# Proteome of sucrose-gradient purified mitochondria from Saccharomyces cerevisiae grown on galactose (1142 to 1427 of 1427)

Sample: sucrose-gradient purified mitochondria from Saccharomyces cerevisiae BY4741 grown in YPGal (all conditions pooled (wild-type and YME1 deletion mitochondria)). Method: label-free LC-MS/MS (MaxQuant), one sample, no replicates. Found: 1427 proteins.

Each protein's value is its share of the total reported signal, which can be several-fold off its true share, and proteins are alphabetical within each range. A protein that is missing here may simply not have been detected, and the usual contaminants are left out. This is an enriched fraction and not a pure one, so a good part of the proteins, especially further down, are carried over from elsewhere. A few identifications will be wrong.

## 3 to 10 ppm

| gene | name | usual location |
| --- | --- | --- |
| ABF1 | ARS-binding factor 1 | nucleus |
| ADH6 | NADP-dependent alcohol dehydrogenase 6 | cytoplasm and nucleus |
| APP1 | Phosphatidate phosphatase APP1 | cytoplasm and cytoskeleton |
| BMH2 | Protein BMH2 | cytoplasm and nucleus |
| CAJ1 | Protein CAJ1 |  |
| CDC28 | Cyclin-dependent kinase 1 |  |
| CHD1 | Chromo domain-containing protein 1 | nucleus |
| COT1 | Vacuolar zinc transporter COT1 | vacuole |
| DCW1 | Mannan endo-1,6-alpha-mannosidase DCW1 | cell membrane |
| DNF1 | Phospholipid-transporting ATPase DNF1 | cell membrane and endosome membrane |
| DOT5 | Peroxiredoxin DOT5 | nucleus and chromosome |
| EGD2 | Nascent polypeptide-associated complex subunit alpha | cytoplasm and nucleus |
| FRE7 | Ferric/cupric reductase transmembrane component 7 | cell membrane |
| FSH1 | Family of serine hydrolases 1 | cytoplasm and nucleus |
| GAL3 | Protein GAL3 |  |
| GCY1 | Glycerol 2-dehydrogenase (NADP(+)) | cytoplasm |
| GUP1 | Membrane-bound O-acyltransferase GUP1 | cell membrane and endoplasmic reticulum |
| GUS1 | Glutamate--tRNA ligase, cytoplasmic | cytoplasm and mitochondrion |
| GUT1 | Glycerol kinase |  |
| HLJ1 | Protein HLJ1 |  |
| HOC1 | Putative glycosyltransferase HOC1 | Golgi |
| HRD3 | ERAD-associated E3 ubiquitin-protein ligase component HRD3 | endoplasmic reticulum |
| HXT5/HXT4 | Probable glucose transporter HXT5 | membrane |
| IRC3 | Putative ATP-dependent helicase IRC3 | mitochondrion |
| ISW1 | ISWI chromatin-remodeling complex ATPase ISW1 | nucleus |
| LSM12 | Protein LSM12 | cytoplasm and nucleus |
| MOD5 | tRNA dimethylallyltransferase | cytoplasm and mitochondrion |
| MPD1 | Protein disulfide-isomerase MPD1 | endoplasmic reticulum |
| NBR9 | Endonuclease NBR9 | cytoplasm |
| NUM1 | Nuclear migration protein NUM1 | bud tip |
| PCD1 | Peroxisomal coenzyme A diphosphatase 1, peroxisomal | peroxisome |
| PPT2 | Mitochondrial holo-[acyl-carrier-protein] synthase | mitochondrion |
| RAX1 | Bud site selection protein RAX1 | cell membrane and bud neck |
| RFS1 | Protein RFS1 | cytoplasm and membrane raft |
| RIB4 | 6,7-dimethyl-8-ribityllumazine synthase | mitochondrion |
| RTN2 | Reticulon-like protein 2 | endoplasmic reticulum |
| SBH1 | Protein transport protein SBH1 | endoplasmic reticulum |
| SCJ1 | DnaJ-related protein SCJ1 | endoplasmic reticulum |
| SEC12 | Guanine nucleotide-exchange factor SEC12 | endoplasmic reticulum and Golgi |
| SEC17 | Alpha-soluble NSF attachment protein | membrane |
| SEC53 | Phosphomannomutase | cytoplasm |
| SES1 | Serine--tRNA ligase, cytoplasmic | cytoplasm and cytosol |
| SSB2 | Ribosome-associated molecular chaperone SSB2 | cytoplasm |
| SSZ1 | Ribosome-associated complex subunit SSZ1 | cytoplasm |
| SYP1 | Suppressor of yeast profilin deletion | bud neck |
| TRA1 | SAGA complex/NuA4 acetyltransferase complex subunit TRA1 | nucleus |
| TUB2 | Tubulin beta chain | cytoplasm and cytoskeleton |
| TYW1 | S-adenosyl-L-methionine-dependent tRNA 4-demethylwyosine synthase | endoplasmic reticulum |
| UGP1 | UTP--glucose-1-phosphate uridylyltransferase |  |
| YEH2 | Sterol esterase 2 | cell membrane |
| YGR026W | Uncharacterized membrane protein YGR026W | cell membrane |
| YIL161W | Uncharacterized protein YIL161W |  |
| YJL133C-A | Uncharacterized protein YJL133C-A | mitochondrion |
| YKR018C | IML2-like protein YKR018C | cytoplasm and nucleus |
| YMR087W | Probable ADP-ribose 1''-phosphate phosphatase YML087W |  |
| YNL320W | Uncharacterized membrane protein YNL320W | mitochondrion |
| ZUO1 | Zuotin | cytoplasm |

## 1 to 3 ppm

| symbol | description | usual location |
| --- | --- | --- |
| AGX1 | Alanine--glyoxylate aminotransferase 1 |  |
| AI3 | Intron-encoded DNA endonuclease aI3 | mitochondrion and membrane |
| AI4 | Intron-encoded DNA endonuclease aI4 | mitochondrion |
| AIF1 | Apoptosis-inducing factor 1 | mitochondrion and nucleus |
| ALG11 | GDP-Man:Man(3)GlcNAc(2)-PP-Dol alpha-1,2-mannosyltransferase | endoplasmic reticulum |
| ALG13 | UDP-N-acetylglucosamine transferase subunit ALG13 | endoplasmic reticulum |
| ALR1/ALR2 | Magnesium transporter ALR1 | cell membrane |
| AMS1 | Alpha-mannosidase | vacuole |
| ARO10 | Transaminated amino acid decarboxylase | cytoplasm |
| ARO2 | Chorismate synthase ARO2 |  |
| ARP3 | Actin-related protein 3 | cytoplasm and cytoskeleton |
| AST2 | Protein AST2 |  |
| AXL1 | Putative protease AXL1 | bud neck |
| BDF1 | Bromodomain-containing factor 1 | nucleus |
| BGL2 | Glucan 1,3-beta-glucosidase | secreted and cell wall |
| BOI2/BOI1 | BEM1-interacting protein 2 | bud and bud neck |
| CBK1 | Serine/threonine-protein kinase CBK1 |  |
| CCC1 | Protein CCC1 | Golgi and vacuole |
| CCW12/CCW22 | Covalently-linked cell wall protein 12 | secreted and cell wall |
| CDC11 | Cell division control protein 11 | membrane and bud neck |
| CLU1 | Clustered mitochondria protein 1 | cytoplasm |
| CMC1 | COX assembly mitochondrial protein | mitochondrion |
| CMC2 | COX assembly mitochondrial protein 2 | mitochondrion |
| CRM2 | Homeostatic regulator of DAG | vacuole and mitochondrion |
| CSM1 | Monopolin complex subunit CSM1 | nucleus and nucleolus |
| CST26 | 2-acyl-1-lysophosphatidylinositol acyltransferase | lipid droplet |
| DCS1 | m7GpppX diphosphatase | cytoplasm and perinuclear region |
| DFM1 | DER1-like family member protein 1 | endoplasmic reticulum |
| DGA1 | Diacylglycerol O-acyltransferase 1 | lipid droplet and endoplasmic reticulum |
| DNF2 | Phospholipid-transporting ATPase DNF2 | cell membrane |
| ECM4 | Glutathione S-transferase omega-like 2 | cytoplasm |
| EMI1 | Early meiotic induction protein 1 |  |
| EMI2 | Putative glucokinase-2 | cytoplasm |
| ERJ5 | ER-localized J domain-containing protein 5 | endoplasmic reticulum |
| ERV2 | FAD-linked sulfhydryl oxidase ERV2 | endoplasmic reticulum |
| ERV41 | ER-derived vesicles protein ERV41 | endoplasmic reticulum and Golgi |
| EXG2 | Glucan 1,3-beta-glucosidase 2 | cell membrane |
| FAT1 | Very long-chain fatty acid transport protein | lipid droplet and cell membrane |
| FIT2 | Facilitator of iron transport 2 | secreted and cell wall |
| GAS5 | 1,3-beta-glucanosyltransferase GAS5 | secreted and cell wall |
| GDA1 | Guanosine-diphosphatase | Golgi |
| GDH1 | NADP-specific glutamate dehydrogenase 1 |  |
| GET3 | ATPase GET3 | cytoplasm and endoplasmic reticulum |
| GGA2 | ADP-ribosylation factor-binding protein GGA2 | Golgi |
| GIN4 | Serine/threonine-protein kinase GIN4 | cytoplasm and bud neck |
| GIP4 | GLC7-interacting protein 4 | cytoplasm |
| GLE1 | mRNA export factor GLE1 | nucleus and nuclear pore complex |
| GPA2 | Guanine nucleotide-binding protein alpha-2 subunit | cell membrane |
| GPI13 | GPI ethanolamine phosphate transferase 3 | endoplasmic reticulum |
| GTB1 | Glucosidase 2 subunit beta | endoplasmic reticulum |
| GUK1 | Guanylate kinase |  |
| HOM3 | Aspartokinase |  |
| HSP82 | ATP-dependent molecular chaperone HSP82 | cytoplasm |
| INO80 | Chromatin-remodeling ATPase INO80 | nucleus |
| INP54 | Phosphatidylinositol 4,5-bisphosphate 5-phosphatase INP54 | endoplasmic reticulum |
| IOC3 | ISWI one complex protein 3 | nucleus |
| IPP1 | Inorganic pyrophosphatase | cytoplasm |
| KAP123 | Importin subunit beta-4 | cytoplasm and nucleus |
| KIN2 | Serine/threonine-protein kinase KIN2 | cytoplasm and cell membrane |
| KTR1 | Alpha-1,2 mannosyltransferase KTR1 | Golgi |
| KTR3 | Probable mannosyltransferase KTR3 | membrane |
| LAC1 | Ceramide synthase LAC1 | endoplasmic reticulum |
| LSB3/YSC84 | LAS seventeen-binding protein 3 | cytoplasm |
| MDH2 | Malate dehydrogenase, cytoplasmic | cytoplasm |
| MDM31 | Mitochondrial distribution and morphology protein 31 | mitochondrion |
| MET6 | 5-methyltetrahydropteroyltriglutamate--homocysteine methyltransferase |  |
| MNN10 | Probable alpha-1,6-mannosyltransferase MNN10 | endoplasmic reticulum and Golgi |
| MXR1 | Peptide methionine sulfoxide reductase |  |
| NAP1 | Nucleosome assembly protein | cytoplasm and nucleus |
| NCR1 | NPC intracellular sterol transporter 1-related protein 1 | vacuole |
| NDC1 | Nucleoporin NDC1 | nucleus and nuclear pore complex |
| NHP6A | Non-histone chromosomal protein 6A | nucleus and chromosome |
| NIP1 | Eukaryotic translation initiation factor 3 subunit C | cytoplasm |
| NOG1 | Nucleolar GTP-binding protein 1 | nucleus and nucleolus |
| NOP56 | Nucleolar protein 56 | nucleus and nucleolus |
| NUP188 | Nucleoporin NUP188 | nucleus and nuclear pore complex |
| NUP192 | Nucleoporin NUP192 | nucleus and nuclear pore complex |
| NUS1 | Dehydrodolichyl diphosphate synthase complex subunit NUS1 | endoplasmic reticulum and lipid droplet |
| OSH2 | Oxysterol-binding protein homolog 2 | cell membrane and endoplasmic reticulum |
| OST2 | Dolichyl-diphosphooligosaccharide--protein glycosyltransferase subunit OST2 | endoplasmic reticulum |
| OYE2 | NADPH dehydrogenase 2 | cytoplasm and nucleus |
| PER33 | Pore and endoplasmic reticulum protein of 33 kDa | endoplasmic reticulum and nucleus |
| PEX29 | Peroxisomal membrane protein PEX29 | peroxisome |
| PGM2 | Phosphoglucomutase 2 | cytoplasm |
| PIF1 | ATP-dependent DNA helicase PIF1 | nucleus and nucleolus |
| PMC1 | Calcium-transporting ATPase 2 | vacuole |
| POF1 | Nicotinamide mononucleotide adenylyltransferase | cytoplasm and nucleus |
| PRE5 | Proteasome subunit alpha type-6 | cytoplasm and nucleus |
| PRS3 | Ribose-phosphate pyrophosphokinase 3 | cytoplasm |
| PTC4 | Protein phosphatase 2C homolog 4 |  |
| PTR2 | Peptide transporter PTR2 | membrane |
| PUB1 | Nuclear and cytoplasmic polyadenylated RNA-binding protein PUB1 | cytoplasm and nucleus |
| PUS6 | tRNA pseudouridine(31) synthase | cytoplasm and mitochondrion |
| PUS9 | tRNA pseudouridine(32) synthase, mitochondrial | mitochondrion |
| PYC1/PYC2 | Pyruvate carboxylase 1 | cytoplasm |
| QDR2 | Quinidine resistance protein 2 | cell membrane |
| RAP1 | DNA-binding protein RAP1 | nucleus and chromosome |
| RBG1 | Ribosome-interacting GTPase 1 | cytoplasm |
| REB1 | DNA-binding protein REB1 | nucleus |
| RET3 | Coatomer subunit zeta | cytoplasm and Golgi |
| RFC4 | Replication factor C subunit 4 | nucleus |
| RGD1 | RHO GTPase-activating protein RGD1 | cytoplasm |
| RNA1 | Ran GTPase-activating protein 1 | cytoplasm |
| RPL26B | Large ribosomal subunit protein uL24B | cytoplasm |
| RSC8 | Chromatin structure-remodeling complex protein RSC8 | nucleus |
| RSC9 | Chromatin structure-remodeling complex subunit RSC9 | nucleus |
| RVS167 | Reduced viability upon starvation protein 167 | cytoplasm and cytoskeleton |
| SAH1 | Adenosylhomocysteinase |  |
| SCS2 | Vesicle-associated membrane protein-associated protein SCS2 | endoplasmic reticulum and nucleus |
| SCS3 | Acyl-coenzyme A diphosphatase SCS3 | endoplasmic reticulum |
| SCS7 | Ceramide very long chain fatty acid hydroxylase SCS7 | endoplasmic reticulum |
| SCT1 | Glycerol-3-phosphate O-acyltransferase 1 | endoplasmic reticulum |
| SEC13 | Protein transport protein SEC13 | cytoplasmic vesicle and copii-coated vesicle membrane |
| SGT2 | Small glutamine-rich tetratricopeptide repeat-containing protein 2 | cytoplasm |
| SLA2 | Protein SLA2 | cell membrane and cytoplasm |
| SNF1 | Carbon catabolite-derepressing protein kinase | cytoplasm and nucleus |
| SNX3 | Sorting nexin-3 | cytoplasm and Golgi |
| SPG5 | Stationary phase protein 5 |  |
| SPO14 | Phospholipase D1 |  |
| SPT15 | TATA-box-binding protein | nucleus |
| SPT16 | FACT complex subunit SPT16 | nucleus and chromosome |
| SRP1 | Importin subunit alpha | cytoplasm and perinuclear region |
| SRP101 | Signal recognition particle receptor subunit alpha homolog | endoplasmic reticulum |
| SRP54 | Signal recognition particle subunit SRP54 | cytoplasm and endoplasmic reticulum |
| SUI2 | Eukaryotic translation initiation factor 2 subunit alpha | cytoplasm and cytosol |
| SWH1 | Oxysterol-binding protein homolog 1 | Golgi and nucleus |
| TDH2 | Glyceraldehyde-3-phosphate dehydrogenase 2 | cytoplasm |
| THS1 | Threonine--tRNA ligase, cytoplasmic | cytoplasm |
| TIF4631 | Eukaryotic initiation factor 4F subunit p150 | cytoplasm and p-body |
| TOP1 | DNA topoisomerase 1 | nucleus and nucleolus |
| TOP2 | DNA topoisomerase 2 | nucleus |
| TRS23 | Trafficking protein particle complex subunit 23 | Golgi and endoplasmic reticulum |
| TSL1 | Trehalose synthase complex regulatory subunit TSL1 | cytoplasm |
| URA7 | CTP synthase 1 |  |
| UTR2 | Congo red hypersensitive protein 2 | secreted and cell wall |
| VAN1 | Mannan polymerase I complex VAN1 subunit | endoplasmic reticulum and Golgi |
| VPS74 | Vacuolar protein sorting-associated protein 74 | Golgi |
| YAP1802 | Clathrin coat assembly protein AP180B | bud and bud neck |
| YKL162C | Protein arginine methyltransferase NDUFAF7 homolog, mitochondrial | mitochondrion |
| YLR225C | Uncharacterized SVF1-like protein YLR225C | cytoplasm |
| YML020W | Uncharacterized protein YML020W |  |
| YMR099C | Glucose-6-phosphate 1-epimerase |  |
| YMR187C | Uncharacterized protein YMR187C | membrane |
| YOL114C | Putative uncharacterized protein YOL114C |  |
| YOR182C |  |  |
| YOR289W | Uncharacterized protein YOR289W |  |
| YPK2 | Serine/threonine-protein kinase YPK2/YKR2 | cytoplasm |
| YPL067C | Uncharacterized protein YPL067C | cytoplasm |
| YPL107W | UPF0651 protein YPL107W, mitochondrial | mitochondrion |
| YPL245W | Uncharacterized protein YPL245W | cytoplasm and nucleus |
| YPT10 | GTP-binding protein YPT10 | cell membrane and vesicle |
| YRA1 | RNA annealing protein YRA1 | nucleus |
| ZTA1 | Probable quinone oxidoreductase |  |
| ZWF1 | Glucose-6-phosphate 1-dehydrogenase |  |

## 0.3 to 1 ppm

| symbol | name | usual location |
| --- | --- | --- |
| ABP140 | tRNA(Thr) (cytosine(32)-N(3))-methyltransferase | cytoplasm and cytoskeleton |
| ADE12 | Adenylosuccinate synthetase | cytoplasm |
| AIM6 | Altered inheritance of mitochondria protein 6 |  |
| ANR2 | Uncharacterized protein ANR2 | lipid droplet |
| ANT1 | Peroxisomal adenine nucleotide transporter 1 | peroxisome |
| ARP7 | Actin-related protein 7 | nucleus |
| ATF2 | Alcohol O-acetyltransferase 2 | lipid droplet and endoplasmic reticulum |
| ATG33 | Autophagy-related protein 33 | mitochondrion |
| ATG40 | Autophagy-related protein 40 | endoplasmic reticulum and preautophagosomal structure membrane |
| BUD3 | Bud site selection protein 3 |  |
| CAB5 | Dephospho-CoA kinase CAB5 | endoplasmic reticulum and mitochondrion |
| CRN1 | Coronin-like protein |  |
| CYC8 | General transcriptional corepressor CYC8 | nucleus |
| DBF2/DBF20 | Cell cycle protein kinase DBF2 | cytoplasm and cytoskeleton |
| DCD1 | Deoxycytidylate deaminase |  |
| DED81 | Asparagine--tRNA ligase, cytoplasmic | cytoplasm and cytosol |
| DOP1 | Protein DOP1 | Golgi |
| ECM14 | Inactive metallocarboxypeptidase ECM14 | vacuole and secreted |
| EMC3 | ER membrane protein complex subunit 3 | endoplasmic reticulum |
| ENT2/ENT1 | Epsin-2 | cytoplasm and membrane |
| FAR10 | Factor arrest protein 10 | membrane |
| FMN1 | Riboflavin kinase | microsome and mitochondrion |
| GCD11 | Eukaryotic translation initiation factor 2 subunit gamma | cytoplasm and cytosol |
| GLN1 | Glutamine synthetase | cytoplasm |
| GPI17 | GPI transamidase component GPI17 | endoplasmic reticulum |
| GSY2 | Glycogen [starch] synthase isoform 2 | cytoplasm and cytosol |
| HAS1 | ATP-dependent RNA helicase HAS1 | nucleus and nucleolus |
| HOM2 | Aspartate-semialdehyde dehydrogenase | cytoplasm and cytosol |
| KEL1 | Kelch repeat-containing protein 1 |  |
| KRE2 | Glycolipid 2-alpha-mannosyltransferase | Golgi |
| LYS21 | Homocitrate synthase, mitochondrial | mitochondrion |
| MES1 | Methionine--tRNA ligase, cytoplasmic | cytoplasm |
| MYO2 | Myosin-2 | bud neck and bud tip |
| NSP1 | Nucleoporin NSP1 | nucleus and nuclear pore complex |
| NUG1 | Nuclear GTP-binding protein NUG1 | nucleus |
| NUP49 | Nucleoporin NUP49/NSP49 | nucleus and nuclear pore complex |
| OST6 | Dolichyl-diphosphooligosaccharide--protein glycosyltransferase subunit OST6 | endoplasmic reticulum |
| OSW7 | Outer spore wall protein 7 |  |
| PEP1 | Vacuolar protein sorting/targeting protein VPS10 | Golgi and prevacuolar compartment membrane |
| PPX1 | Polyphosphatase |  |
| PRT1 | Eukaryotic translation initiation factor 3 subunit B | cytoplasm |
| Q0255 | Uncharacterized mitochondrial protein RF1 | mitochondrion |
| RAS1 | Ras-like protein 1 | cell membrane |
| RFC2 | Replication factor C subunit 2 | nucleus |
| RPN3 | 26S proteasome regulatory subunit RPN3 |  |
| RPO21 | DNA-directed RNA polymerase II subunit RPB1 | nucleus |
| SAY1 | Steryl acetyl hydrolase 1 | endoplasmic reticulum |
| SFB3 | SED5-binding protein 3 | cytoplasm and Golgi |
| SLI1 | N-acetyltransferase SLI1 | endoplasmic reticulum |
| SLY1 | Protein SLY1 | cytoplasm and membrane |
| SNF4 | 5'-AMP-activated protein kinase subunit gamma | nucleus and cytoplasm |
| SRO7 | Lethal(2) giant larvae protein homolog SRO7 | cytoplasm and cell membrane |
| SRP72 | Signal recognition particle subunit SRP72 | cytoplasm and endoplasmic reticulum |
| STI1 | Heat shock protein STI1 | cytoplasm |
| TPK2/TPK1/TPK3 | cAMP-dependent protein kinase type 2 |  |
| TRP2 | Anthranilate synthase component 1 |  |
| TY1B-H/TY1B-GR2/TY1B-PR2/… | Transposon Ty1-H Gag-Pol polyprotein | cytoplasm and nucleus |
| VID27 | Vacuolar import and degradation protein 27 | cytoplasm |
| VSB1 | Vacuolar basic amino acid transporter VSB1 | vacuole |
| WTM1 | Transcriptional modulator WTM1 | cytoplasm and nucleus |
| YAP1801 | Clathrin coat assembly protein AP180A | bud and bud neck |
| YCK3 | Casein kinase I homolog 3 | cell membrane and nucleus |
| YHR033W | Uncharacterized protein YHR033W | cytoplasm |
| YSP2/LAM4 | Membrane-anchored lipid-binding protein YSP2 | mitochondrion and endoplasmic reticulum |

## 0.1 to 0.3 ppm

| symbol | name | usual location |
| --- | --- | --- |
| BI4 | Intron-encoded RNA maturase bI4 | mitochondrion |
| GAL80 | Galactose/lactose metabolism regulatory protein GAL80 |  |
| GSY1 | Glycogen [starch] synthase isoform 1 |  |
| PXP1 | 2-hydroxyacyl-CoA lyase | cytoplasm and peroxisome |
| RPB2 | DNA-directed RNA polymerase II subunit RPB2 | nucleus |
| SAM2 | S-adenosylmethionine synthase 2 |  |
| TAF9 | SAGA complex/transcription factor TFIID complex subunit TAF9 | nucleus |
| UBA1 | Ubiquitin-activating enzyme E1 1 | cytoplasm and nucleus |
| YHR020W | Putative proline--tRNA ligase YHR020W |  |

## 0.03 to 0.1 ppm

| symbol | description | usual location |
| --- | --- | --- |
| GCD2 | Translation initiation factor eIF2B subunit delta | cytoplasm and cytosol |
| MPS2 | Monopolar spindle protein 2 | nucleus and cytoplasm |